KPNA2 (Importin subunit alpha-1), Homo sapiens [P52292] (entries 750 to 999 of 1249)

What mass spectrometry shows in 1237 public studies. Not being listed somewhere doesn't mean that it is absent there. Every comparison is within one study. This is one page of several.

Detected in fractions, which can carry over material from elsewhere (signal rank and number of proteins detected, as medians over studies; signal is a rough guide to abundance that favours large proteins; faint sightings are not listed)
- PC-3 cells, membranes | rank 740 of 4600 (1 study)
- WI-26 fibroblasts, culture medium | rank 490 of 2000 (1 study)
- MDA-MB-231 cells, cytosol | rank 730 of 4200 (1 study)
- U937 cells, culture medium | rank 520 of 2100 (1 study)
- foreskin fibroblasts, cytoplasm | rank 880 of 5900 (1 study)
- MCF-7 cells, extracellular vesicles | rank 550 of 2300 (2 studies, 520 to 580)
- KG-1a cells, SMA-resistant membranes | rank 600 of 2700 (1 study)
- MIA PaCa-2 cells, culture medium | rank 590 of 2600 (2 studies, 530 to 660)
- U2OS cells, mitochondria | rank 540 of 2100 (1 study)
- induced pluripotent stem cells, mitochondria-enriched membranes | rank 680 of 3300 (1 study)
- HEK293 cells, mitochondria | rank 720 of 3600 (6 studies, 480 to 1700)
- HD-MB03 cells, nucleus | rank 560 of 2200 (1 study)
- glioblastoma cells, mitochondria-associated membranes | rank 1100 of 7500 (1 study)
- U2OS cells, mitochondrial membranes | rank 740 of 3600 (1 study)
- AC16 cells, extracellular vesicles | rank 560 of 2000 (1 study)
- SW480 cells, culture medium | rank 890 of 5100 (1 study)
- KE-37 cells, centrosomes | rank 680 of 3000 (1 study)
- HEK293T cells, lysosomes | rank 660 of 2700 (1 study)
- HCT116 cells, extracellular vesicles | rank 540 of 1800 (1 study)
- fibroblasts, mitochondria | rank 620 of 2300 (1 study)
- kidney organoids, cellular fraction | rank 820 of 4100 (1 study)
- HNSCC cell lines, culture medium | rank 710 of 3000 (1 study)
- SK-BR-3 cells, membranes | rank 650 of 2500 (1 study)
- HEK293F cells, microsomes | rank 780 of 3500 (1 study)
- IMR-5 cells, plasma membrane | rank 890 of 4500 (1 study)
- PANC-1 cells, culture medium | rank 710 of 2800 (1 study)
- Kelly cells, plasma membrane | rank 780 of 3400 (1 study)
- A549 cells, late endosomes (Homo sapiens with Influenza A virus) | rank 1100 of 7200 (1 study)
- cancer-associated fibroblasts, culture medium | rank 860 of 4100 (1 study)
- colorectal cancer cell lines, culture medium | rank 870 of 4100 (1 study)
- KM12L4a cells, culture medium | rank 720 of 2700 (1 study)
- PANC-1 cells, extracellular vesicles | rank 690 of 2500 (1 study)
- glioblastoma cells, culture medium | rank 680 of 2400 (1 study)
- BV-173 cells, cell surface | rank 720 of 2500 (1 study)
- HCT116 cells, culture medium | rank 690 of 2400 (1 study)
- U2OS cells, mitochondria-enriched membranes | rank 920 of 3900 (1 study)
- LNCaP cells, extracellular vesicles | rank 920 of 3800 (1 study)
- RS4;11 cells, cell surface | rank 760 of 2600 (1 study)
- A549 cells, early endosomes (Homo sapiens with Influenza A virus) | rank 1300 of 7400 (1 study)
- SK-N-BE(2)-C cells, plasma membrane | rank 1100 of 4900 (1 study)
- EBV B lymphoblastoid cells, cell surface | rank 800 of 2700 (1 study)
- foreskin fibroblasts, nucleus | rank 1000 of 4500 (1 study)
- PC-3 cells, extracellular vesicles | rank 920 of 3600 (1 study)
- HEK293T cells, extracellular vesicles | rank 890 of 3400 (2 studies, 570 to 1200)
- myoblasts, membranes | rank 840 of 3000 (1 study)
- pancreatic cancer cell lines, cell surface | rank 940 of 3600 (1 study)
- NGP cells, plasma membrane | rank 1200 of 5500 (1 study)
- LS1034 cells, culture medium | rank 1200 of 5700 (1 study)
- NLF cells, plasma membrane | rank 1100 of 4300 (1 study)
- kidney organoids, extracellular matrix | rank 1000 of 3500 (1 study)
- neuroblastoma xenograft, plasma membrane | rank 1200 of 4400 (1 study)
- vascular smooth muscle cells, extracellular vesicles | rank 1100 of 3900 (1 study)
- 16HBE14o- cells, microvesicles (Homo sapiens with Mycobacteroides abscessus) | rank 1300 of 4500 (1 study)

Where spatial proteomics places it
- cytosol | SGBS adipocytes, SGBS preadipocytes, THP-1 cells, A549 cells
- dense cytosol | MRC-5 cells, fibroblasts
- nucleus | THP-1 cells, HCT116 cells

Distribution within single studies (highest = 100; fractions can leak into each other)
- HCC1954 cells 100, SK-BR-3 cells 77, LCC2 cells 73, HCC1937 cells 58, down to HCC70 cells 37
- CAL-51 cells 100, HCC1143 cells 75, MDA-MB-157 cells 75, MCF7 cells 73, down to HCC1419 cells 49
- induced pluripotent stem cells 100, neural progenitor cells 21, cortical neurons 2
- liver sinusoidal endothelial cells 100, hepatic stellate cells 46, Kupffer cells 7
- induced pluripotent stem cells 100, embryoid bodies 63, foreskin fibroblasts 25
- induced pluripotent stem cells 100, HT-29 cells 52, RKO cells 48
- embryonic stem cells 100, embryoid bodies 41, foreskin fibroblasts 33
- embryonic stem cells 100, embryoid bodies 46, foreskin fibroblasts 37
- Caki-1 cells 100, ACHN cells 75, A-498 cells 57, Caki-2 cells 54, down to ECRF24 cells 45
- RS4;11 cells cell surface 100, BEL-1 cells cell surface 74, KOPN-8 cells cell surface 64, REH cells cell surface 58, down to TOM-1 cells cell surface 8
- KG-1 cells 100, SKM-1 cells 83, HEL92.1.7 cells 78, OCI-AML3 cells 68, down to ME-1 cells 11
- SH-4 cells 100, SK-MEL-1 cells 91, SK-MEL-3 cells 77, G-361 cells 60, down to A375 cells 15
- KYSE-270 cells 100, SU.86.86 cells 89, COR-L24 cells 51, TT cells 21
- embryonic stem cells 100, 2102Ep cells 85, foreskin fibroblasts 1
- HFE cells 100, NUGC cells 23, MKN cells 21
- induced pluripotent stem cells 100, HUVEC 15, iPSC-derived endothelial cells 6
- fractions of trophectoderm stem cells: whole 100, extracellular vesicles 47, nanovesicles 25
- HEK293T cells 100, SK-N-AS cells 44, Jurkat cells 42, CAL-33 cells 26
- HLE cells 100, PH5CH hepatocytes 76, Hep3B cells 74, HLF cells 69, down to HepG2 cells 21
- MCF7 cells 100, LPS141 cells 92, A431 cells 87, BLM cells 80, down to SK-MEL-147 cells 48
- U266 cells extracellular vesicles 100, H929 cells extracellular vesicles 63, MM.1S cells extracellular vesicles 28
- MIA PaCa-2 cells 100, Panc 10.05 cells 77, HPAC cells 70, SW1990 cells 67, down to AsPC-1 cells 25
- K562 cells 100, U2OS cells 90, A549 cells 78, MCF7 cells 57, down to LNCaP cells 4
- PH5CM-LTb1 cells 100, PH5CH-LTm cells 96, HLE cells 92, PH5CH cells 70, down to HepG2 cells 20
- SH-SY5Y cells 100, NLF cells 56, NBL-S cells 42
- GIN8 cells 100, GIN31 cells 73, GIN28 cells 43, astrocytes 29
- PANC-1 cells 100, PANC-1 and stellate cell co-culture 78
- PANC-1 cells 100, PANC-1 and stellate cell co-culture 82
- NIH:OVCAR-3 cells 100, JHOC-5 cells 95, ES-2 cells 73, IGROV1 cells 72, down to KURAMOCHI cells 20
- MDA-MB-231 cells mitochondria 100, T47D cells mitochondria 87, MCF-12F cells mitochondria 2
- K562 cells 100, MOLM-16 cells 49, NOMO-1 cells 41
- fractions of HEK293T cells: microsomes 100, whole 84, REEP5-positive ER membrane vesicles 43

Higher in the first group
- dBET6-resistant vs parental, in human A1847 ovarian cancer cells: 1.6x (n=4)
- thalidomide-degrader-resistant vs parental, in human A1847 ovarian cancer cells: 1.7x (n=4)
- CR-1-31-B (10 nM, 36 h) vs DMSO, in human A375 melanoma cells: 2.2x (n=4)
- CR-1-31-B (10 nM, 36 h) vs DMSO, in BRAF-inhibitor-resistant human A375R melanoma cells selected with PLX4032: 1.7x (n=4)
- NS1 G184R vs NS1 G184 virus (F103/M106 background), in human A549 cells: 1.6x (n=6)
- NS1 G184R vs NS1 G184 virus (dsRNA-binding mutant, F103/M106 background), in human A549 cells: 2x (n=6)
- adrenocortical tumour vs normal adrenal tissue, in adrenal gland tissue from children: 1.7x (n=32)
- ulcerative colitis affected area vs control, in ascending colon biopsies from pediatric patients: 2.9x (n=30)
- SARS-CoV-2 infection vs mock, in primary human brain astrocytes cultured from healthy cortical tissue: 1.5x (n=3)
- HIV-1 and SARS-CoV-2 co-infection vs mock, in primary human brain astrocytes cultured from healthy cortical tissue: 1.5x (n=3)
- EBV infection (2 days) vs uninfected, in primary B cells isolated from human peripheral blood and cultured: 2.5x (n=3)
- EBV infection (4 days) vs uninfected, in primary B cells isolated from human peripheral blood and cultured: 3.7x (n=3)
- EBV infection (7 days) vs uninfected, in primary B cells isolated from human peripheral blood and cultured: 2.1x (n=3)
- CHIR99021 vs untreated, in concentrated conditioned medium of human bone marrow-derived multipotent stromal cells cultured in serum-free medium: 2x (n=4)
- triple-negative breast tumor vs matched adjacent non-tumor tissue, in surgically resected breast tissue from patients with triple-negative breast cancer: 4x (n=9)
- TNFa-mix vs untreated, in human Caco-2 cells: 1.5x (n=6)
- anti-CD3/CD28 activation (12 h) vs unstimulated, in human CD4+ T cells isolated from peripheral blood: quantified only in CD4 12 h (n=3)
- anti-CD3/CD28 activation with IL-2 (24 h) vs unstimulated, in human CD8+ T cells isolated from peripheral blood: quantified only in CD8 24 h (n=3)
- 24 h after BCR stimulation vs before stimulation, in primary chronic lymphocytic leukemia B cells from peripheral blood of patients, cultured ex vivo: 3x (n=6)
- 48 h after BCR stimulation vs before stimulation, in primary chronic lymphocytic leukemia B cells from peripheral blood of patients, cultured ex vivo: 13x (n=6)
- 96 h after BCR stimulation vs before stimulation, in primary chronic lymphocytic leukemia B cells from peripheral blood of patients, cultured ex vivo: 32x (n=6)
- primary colorectal cancer tumour vs normal colon tissue, in formalin-fixed paraffin-embedded tissue from colorectal cancer patients: 2.4x (n=16)
- colorectal cancer tumor vs adjacent normal tissue, in colon tissue from colorectal cancer patients: 5x (n=45)
- colorectal cancer vs adenoma, in colorectal carcinoma tissue vs colorectal adenoma tissue: 1.5x (n=30)
- invasive carcinoma vs FOXJ1-negative epithelium, in laser-microdissected epithelial cells from human fallopian tube lesions and high-grade serous carcinoma: 4x (n=6)
- HSV-1 infection 36 h vs 0 h, in human gingival fibroblasts cultured in vitro: 1.5x (n=3)
- ADAM12S overexpression vs ZsGreen control, in human H1688 small cell lung cancer cells stably expressing ZsGreen: 1.9x (n=3)
- BRG1 knockout after 8 months vs early time point, in human HCT116 colorectal cancer cells: 1.5x (n=2)
- heat shock vs control, in crude chromatin fraction of human HEK293 cells: 3x (n=3)
- heat shock followed by recovery vs control, in crude chromatin fraction of human HEK293 cells: 2.6x (n=3)
- Httex1 72Q vs Httex1 16Q, in urea-soluble insoluble fraction of human HEK293 cells transfected with huntingtin exon 1 constructs: 1.7x (n=3)
- KRAS G13D vs wild-type KRAS expression, in human HEK293 Flp-In T-REx cells with tetracycline-induced KRAS-APEX2 fusion: 1.6x (n=3)
- chronic heat stress 39 °C for 1 day vs 37 °C, wild type, in human HEK293T cells: 1.8x (n=3)
- MG132 vs DMSO in complete medium, in human HEK293T cells: 2x (n=4)
- MLN4924 vs DMSO in complete medium, in human HEK293T cells: 2x (n=4)
- MG132 vs DMSO in cysteine-free medium, in human HEK293T cells: 2.1x (n=4)
- MLN4924 vs DMSO in cysteine-free medium, in human HEK293T cells: 1.6x (n=4)
- LYSET knockout vs wild type, in lysosomes purified from human HEK293T cells: 2.2x (n=3)
- HCMV infection (48 h) vs mock, in wild-type cells, in human HFF-1 foreskin fibroblasts: 1.8x (n=4)
- HCMV infection (72 h) vs mock, in wild-type cells, in human HFF-1 foreskin fibroblasts: 3.4x (n=4)
- HCMV infection (48 h) vs mock, in ZAP knockout cells, in human HFF-1 foreskin fibroblasts: 2.4x (n=4)
- HCMV infection (72 h) vs mock, in ZAP knockout cells, in human HFF-1 foreskin fibroblasts: 3.7x (n=4)
- elesclomol with CuCl2 vs vehicle (DMSO), in human HT-1080 fibrosarcoma cells: 1.5x (n=3)
- NCGC-6782 (1 µM, 24 h) vs DMSO, in human HT-1080 cells: 2.1x (n=4)
- 10 h (G2) vs 0 h after release from palbociclib arrest, in human hTERT-RPE-1 cells synchronised with palbociclib: 1.4x (n=2)
- 15 h (M/early G1) vs 0 h after release from palbociclib arrest, in human hTERT-RPE-1 cells synchronised with palbociclib: 2x (n=2)
- iPSC 201B7 vs parental dermal fibroblasts, in human induced pluripotent stem cells 201B7 vs human dermal fibroblasts HDF1388 in culture: 7.2x (n=3)
- lesional vs non-lesional skin of psoriasis patients, in laser-microdissected inner epidermis (excluding stratum corneum) of human skin biopsies: 1.6x (n=8)
- lesional psoriasis skin vs healthy control skin, in laser-microdissected inner epidermis (excluding stratum corneum) of human skin biopsies: 1.8x (n=8)
- JC polyomavirus infection (day 14) vs mock infection, in small extracellular vesicles from the supernatant of human iPSC-derived astrocytes: 3.7x (n=4)
- JC polyomavirus infection (day 21) vs mock infection, in small extracellular vesicles from the supernatant of human iPSC-derived astrocytes: 6.1x (n=4)
- JC polyomavirus infection (day 28) vs mock infection, in small extracellular vesicles from the supernatant of human iPSC-derived astrocytes: 11x (n=4)
- passage 0 vs day 17 of differentiation, in human induced pluripotent stem cells differentiated into keratinocytes in culture: 1.9x (n=5)
- IFNγ plus LPS (48 h) vs untreated, in macrophages differentiated from human induced pluripotent stem cells: 2.6x (n=3)
- IFNγ plus LPS vs IL-4 (48 h), in macrophages differentiated from human induced pluripotent stem cells: 2.3x (n=3)
- pitavastatin plus GGPP vs pitavastatin alone, in BRAF-inhibitor resistant cells, in human K029A melanoma cells: 1.9x (n=3)
- PUM2 siRNA vs non-targeting siRNA, in human KGN granulosa tumor cells: 1.9x (n=3)
- RUNX1 depletion vs control, in RNA-crosslinked protein interphase (OOPS) from human KU812 cells: 1.4x (n=3)
- hepatocellular carcinoma tumor vs adjacent non-tumor tissue, in liver tissue from patients with hepatocellular carcinoma: 5.7x (n=124)
- hepatocellular carcinoma tumor vs matched adjacent non-tumor tissue, in liver tissue of hepatocellular carcinoma patients: 10x (n=8)
- lymphocyte-rich hepatocellular carcinoma vs adjacent normal tissue, in formalin-fixed paraffin-embedded liver tissue from patients with hepatocellular carcinoma: 1.8x (n=13)
- lung tumor vs normal tumor-adjacent tissue, in lung tissue of non-small cell lung cancer patients: 3x (n=25)
- CL1-5 cell line vs CL1-0 cell line, in membrane proteins from human lung adenocarcinoma cell lines: 2.2x (n=3)
- large cell carcinoma vs adenocarcinoma, in early-stage non-small cell lung cancer tumours: 1.4x (n=22)
- large cell neuroendocrine carcinoma vs adenocarcinoma, in early-stage non-small cell lung cancer tumours: 1.8x (n=10)
- squamous cell carcinoma vs adenocarcinoma, in primary non-small cell lung tumours from patients: 1.8x (n=24)
- classical Hodgkin lymphoma cells vs germinal centre B cells, in laser-microdissected cells from FFPE lymph node tissue of a patient with composite lymphoma: 5.8x (n=4, technical repeats)
- classical Hodgkin lymphoma cells vs small lymphocytic lymphoma cells, in laser-microdissected cells from FFPE lymph node tissue of a patient with composite lymphoma: 8.2x (n=4, technical repeats)
- stimulation (anti-CD3/CD28, IL-12, IL-18, 18 h) vs IL-2 only, in IL-2 expanded human MAIT cells isolated from blood and cultured: 2.7x (n=4)
- doxycycline-induced expanded PABPN1 (Ala16) vs vehicle, in cytosolic fraction of human MB135 myoblasts with inducible PABPN1 Ala16: 1.5x (n=3)
- cisplatin-resistant vs cisplatin-sensitive, in human MDA-MB-231 triple-negative breast cancer cells: 1.6x (n=3)
- CX-5461 (18 h) vs untreated, in human MDA-MB-231 breast cancer cells: 1.6x (n=5)
- MDA-MB-231 triple-negative breast cancer cells vs non-tumorigenic MCF-10A cells, in human MDA-MB-231 breast cancer cells vs human MCF-10A breast epithelial cells: 1.6x (n=9)
- CPYPP (10 µM, 24 h) vs untreated, in human MDA-MB-435 cells: 2x (n=2)
- talazoparib (50 nM, 48 h) vs DMSO, in human MEL202 uveal melanoma cells with SF3B1 R625G mutation: 1.4x (n=3)
- 0.5 µM decitabine vs untreated, in human MOLM-13 acute myeloid leukemia cells: 1.8x (n=4)
- CAF-induced MDSC vs immature dendritic cells, in monocyte-derived myeloid cells from healthy human blood donors: 1.5x (n=3)
- ALKAL2 (24 h) vs untreated, in human NB1 neuroblastoma cells: 1.4x (n=2)
- PC3 prostate cancer cells vs benign RWPE-1 cells, both in MEM, in human PC3 prostate cancer cells vs human RWPE-1 benign prostate epithelial cells: 1.8x (n=3)
- fragile X syndrome vs control, in neurons differentiated from human pluripotent stem cells: 1.5x (n=4)
- signet ring carcinoma cells vs non-cancerous epithelial cells, in laser-microdissected cells from formalin-fixed prostate tissue of a patient with signet ring cell carcinoma: 3x (n=3)
- JNJ-64619178 plus indisulam (96 h) vs DMSO, in human PSN1 pancreatic cancer cells: 1.6x (n=8)
- STAU1 knockdown vs control, in human RD embryonal rhabdomyosarcoma cells: 1.6x (n=3)
- 12 h after enzymatic dissociation vs undissociated monolayer, in human induced pluripotent stem cell-derived retinal pigment epithelium monolayers: 1.9x (n=3)
- 48 h after enzymatic dissociation vs undissociated monolayer, in human induced pluripotent stem cell-derived retinal pigment epithelium monolayers: 3.2x (n=3)
- palbociclib alone (enlarged) vs palbociclib plus Torin1 for 6 days, in human RPE1 cells arrested in G1 with palbociclib: 2.4x (n=3)
- enlarged cells vs contact-inhibited cells, both in palbociclib for 6 days, in human RPE1 cells arrested in G1 with palbociclib: 1.7x (n=3)
- ST8Sia2 siRNA silencing vs transfection reagent alone, both infected with T. cruzi, in human SH-SY5Y neuroblastoma cells infected with Trypanosoma cruzi: 1.6x (n=3)
- VZV infection (48 h) vs uninfected, in human SK-N-BE2 neuroblastoma cells: 1.8x (n=12)
- VZV infection (22 h) vs uninfected, in human SK-N-BE2 neuroblastoma cells: 1.6x (n=4)
- VZV infection (30 h) vs uninfected, in human SK-N-BE2 neuroblastoma cells: 2.1x (n=4)
- chronic vs acute stimulation at day 6, in in vitro stimulated primary human T cells: 1.6x (n=3)
- chronic vs acute stimulation at day 8, in in vitro stimulated primary human T cells: 1.6x (n=3)
- type B3 thymoma vs type A thymoma, in human thymus tissue: quantified only in thymoma B3 (n=5)
- 10 µM ALGERNON (72 h) vs untreated, in human U251 glioblastoma cells: 1.6x (n=3)
- temozolomide for 21 days vs untreated, in human U251 glioblastoma cells under continuous temozolomide treatment: 1.8x (n=5)
- U266 EVs vs MM.1s EVs, in extracellular vesicles from human U266 multiple myeloma cells vs extracellular vesicles from human MM.1s multiple myeloma cells: 3.5x (n=3)
- CPSF6 knockdown vs non-silencing control, both at 32 °C, in human U-2 OS osteosarcoma cells: 3x (n=4)
- 32 °C vs 37 °C in CPSF6 knockdown cells, in human U-2 OS osteosarcoma cells: 3.1x (n=4)
- H2O2 (20 min) vs untreated, in chromatin fraction of human U2OS cells: 1.5x (n=4)
- H2O2 (60 min) vs untreated, in chromatin fraction of human U2OS cells: 1.8x (n=4)

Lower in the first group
- 6 Gy irradiation (48 h) vs untreated, in PBRM1 knockout cells, in human 1BR3-hTERT immortalized fibroblasts: 2.3x (n=2)
- tunicamycin vs untreated, in parental cells, in human A375 melanoma cells: 2.7x (n=3, technical repeats)
- 6-thioguanine vs untreated, in parental cells, in human A375 melanoma cells: 2.9x (n=3, technical repeats)
- vemurafenib (24 h) vs untreated, in human A375 melanoma cells: 4.3x (n=3)
- riboflavin-deficient vs 1 µM riboflavin medium, 144 h, in human A375 melanoma cells: 2.5x (n=5)
- gefitinib (48 h) vs untreated, both with control siRNA, in human A431 epidermoid carcinoma cells: 1.6x (n=3)
- gefitinib (48 h) vs untreated, both with BCL6 siRNA, in human A431 epidermoid carcinoma cells: 1.4x (n=3)
- actinomycin D + nutlin-3a vs untreated, in human A549 lung carcinoma cells (lysate): 2.9x (n=3)
- PR8 virus with NS1 F103/M106 infection vs mock, in human A549 cells: 2.1x (n=6)
- RTCB knockout vs non-targeting control, both pre-treated with interferon alpha, in human A549 lung adenocarcinoma cells pre-treated with interferon alpha: 2.3x (n=4)
- bleomycin (60 ug/mL, 72 h) vs DMSO control, in human A549 lung adenocarcinoma cells: 2x (n=5)
- A. baumannii outer membrane vesicles (100 μg/ml, 3 h) vs PBS, in human A549 lung epithelial cells: 1.4x (n=5)
- dexamethasone (1 µM, 48 h) vs untreated, in human A549 lung adenocarcinoma cells: 1.6x (n=4)
- 4 Gy ionizing radiation vs unirradiated, both PRDX6 knockdown, in human A549 lung carcinoma cells: 1.9x (n=3)
- tubercidin vs DMSO, SARS-CoV infected, in human A549-ACE2 cells: 1.8x (n=4)
- tubercidin vs DMSO, SARS-CoV-2 infected, in human A549-ACE2 cells: 1.8x (n=4)
- doxycycline-induced EWSR1-FLI1 knockdown vs untreated, in human A673 Ewing sarcoma cells with doxycycline-inducible EWSR1-FLI1 shRNA: 1.8x (n=3)
- LPS (24 h) vs untreated, in differentiated polarized monolayers of human ARPE-19 cells: 1.3x (n=3)
- paraquat (100 µM, 24 h) vs untreated, in primary human brain microvascular endothelial cells: 1.6x (n=3)
- prototypic OROV BeAn infection vs mock, in brain organoids derived from human induced pluripotent stem cells: 1.6x (n=3)
- 20 µM E2 vs untreated, in human BT474 breast cancer cells: 2.2x (n=4)
- tazemetostat vs DMSO, wild-type HIV-1 infection, in human CD4+ T cells infected in vitro with wild-type HIV-1: 2.3x (n=6)
- TWS119 (7 µmol/L) vs DMSO, in chronically stimulated human primary CD8+ T cells expanded in culture: 2.1x (n=3)
- day 25 vs day 0 of differentiation, in human cerebral organoids derived from stem cells: 2.6x (n=4)
- day 43 vs day 0 of differentiation, in human cerebral organoids derived from stem cells: 3.3x (n=4)
- day 70 vs day 0 of differentiation, in human cerebral organoids derived from stem cells: 4.2x (n=4)
- day 120 vs day 0 of differentiation, in human cerebral organoids derived from stem cells: 4.4x (n=4)
- doxycycline-induced EWSR1-FLI1 knockdown vs untreated, in human CHLA-10 Ewing sarcoma cells with doxycycline-inducible EWSR1-FLI1 shRNA: 1.8x (n=3)
- 3 µM Compound X (18 h) vs DMSO vehicle, in primary human intrahepatic cholangiocytes grown in culture: 1.6x (n=3)
- neurons vs neural progenitor cells, in cortical neurons differentiated from human induced pluripotent stem cells vs neural progenitor cells differentiated from human induced pluripotent stem cells: 8.2x (n=6)
- cortical organoids (IDMA medium) vs undifferentiated iPSCs, in 10-week cortical organoids differentiated from human induced pluripotent stem cells vs human induced pluripotent stem cells (UCLiOO017-A-1 line): 20x (n=3)
- cortical organoids (BrainPhys medium) vs undifferentiated iPSCs, in 10-week cortical organoids differentiated from human induced pluripotent stem cells vs human induced pluripotent stem cells (UCLiOO017-A-1 line): 25x (n=3)
- everolimus vs DMSO, in CT5-3hTERT cancer-associated fibroblast spheroids: 1.6x (n=3)
- CHIP knockout vs wild type, both with DMSO, in human cultured cell line: 1.5x (n=3)
- Torin vs DMSO, in cultured human cells (FamC set): 1.5x (n=4)
- Torin vs DMSO, in cultured human cells (FamB set): 1.4x (n=4)
- FBL knockdown vs scrambled control, 96 h, in cultured human cells: 1.5x (n=3)
- conversion into adipocyte-like cells vs non-converted fibroblasts, in normal human dermal fibroblasts cultured in vitro: 2.6x (n=6)
- 14 days of differentiation (PBS) vs undifferentiated, in human neural stem cells differentiated in culture for 14 days vs human neural stem cells in culture: 2.2x (n=3)
- 30 days of differentiation vs undifferentiated stem cells, in human neocortex-derived neuroepithelial stem cell cultures: 2.1x (n=3)
- 60 days of differentiation vs undifferentiated stem cells, in human neocortex-derived neuroepithelial stem cell cultures: 4.4x (n=3)
- 90 days of differentiation vs undifferentiated stem cells, in human neocortex-derived neuroepithelial stem cell cultures: 3.2x (n=3)
- 120 days of differentiation vs undifferentiated stem cells, in human neocortex-derived neuroepithelial stem cell cultures: 4.8x (n=2)
- GC7 vs untreated, in human DU145 prostate cancer cells: 1.7x (n=3)
- embryoid bodies vs iPSCs, in embryoid bodies differentiated from human hi12 iPSCs vs human hi12 induced pluripotent stem cells: 1.6x (n=3)
- embryoid body differentiation vs undifferentiated stem cells, in embryoid bodies differentiated from human H9 embryonic stem cells vs human H9 embryonic stem cells: 2.4x (n=3)
- embryoid body differentiation vs undifferentiated stem cells, in embryoid bodies differentiated from human HS980 embryonic stem cells vs human HS980 embryonic stem cells: 2.2x (n=3)
- orthochromatic stage vs polychromatophilic stage, in FACS-sorted erythroid cells from in vitro differentiation of human CD34+ hematopoietic stem and progenitor cells: 4.3x (n=4)
- doxycycline-induced EWSR1-FLI1 knockdown vs untreated, in human EW-22 Ewing sarcoma cells with doxycycline-inducible EWSR1-FLI1 shRNA: 2.8x (n=3)
- 10 uM niclosamide vs DMSO, in human foreskin fibroblasts (HFF): 2.5x (n=3, technical repeats)
- YRDC knockdown vs control knockdown, both in high threonine medium, in human GSC456 glioblastoma stem cells: 1.4x (n=4)
- gefitinib-resistant HCC827/GR vs parental HCC827, in human HCC827 lung adenocarcinoma cells: 3.4x (n=3)
- TGFB1 (10 ng/mL, 48 h) vs untreated, in human HCCLM3 hepatocellular carcinoma cells: 1.8x (n=3)
- miR-195-5p mimic vs negative control mimic, in human HCT116 colorectal cancer cells: 1.6x (n=3)
- miR-497-5p mimic vs negative control mimic, in human HCT116 colorectal cancer cells: 1.7x (n=3)
- GFP-nb-killswitch vs GFP-nb alone, in nucleoli isolated from GFP-NPM1 knock-in human HCT-116 cells expressing GFP nanobody: 1.7x (n=4)
- MRPS27 knockout vs wild type, in human HEK293 cells: 5x (n=4)
- MRPS31 knockout vs wild type, in human HEK293 cells: 1.8x (n=4)
- BI03058451 (1 µM, 24 h) vs DMSO, in human HEK293 cells: 1.5x (n=3)
- cycloheximide (100 µg/ml, 24 h) vs DMSO, in human HEK293 cells: 1.4x (n=3)
- CC-885 (1 µM, 24 h) vs DMSO, in human HEK293 cells: 1.5x (n=3)